Title: Glycine max Ribosomal_S7 domain-containing protein (GLYMA_12G201900) [I1LUE0]

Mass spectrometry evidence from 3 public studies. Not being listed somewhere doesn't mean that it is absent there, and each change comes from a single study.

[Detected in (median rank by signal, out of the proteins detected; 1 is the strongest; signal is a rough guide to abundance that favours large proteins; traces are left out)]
seed [#620 of 3500 (1 study)]
leaf [#1200 of 7200 (1 study)]
root [#2000 of 5500 (1 study)]